Glb1l3 (Beta-galactosidase-1-like protein 3) in Mus musculus [A2RSQ1]

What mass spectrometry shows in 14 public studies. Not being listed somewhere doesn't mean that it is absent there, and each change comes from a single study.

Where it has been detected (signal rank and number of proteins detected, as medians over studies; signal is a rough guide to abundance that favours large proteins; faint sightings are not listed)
  sperm — #1700 of 4200 (3 studies, 1500 to 2000)
  testis — #2100 of 5500 (8 studies, middle half 1600 to 2300)
  round spermatids — #3100 of 5200 (1 study)
  epididymal white adipose tissue — #2900 of 4400 (1 study)

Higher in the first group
  sorted male germ cells from mouse testis | zygotene vs leptotene spermatocytes | 320-fold (n=3)
  sorted male germ cells from mouse testis | early pachytene vs zygotene spermatocytes | 2.7-fold (n=3)

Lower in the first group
  sorted male germ cells from mouse testis | early diplotene vs late pachytene spermatocytes | 6.4-fold (n=3)
  testes of adult mice | Mov10l1 conditional knockout vs littermate control | 1.8-fold (n=5)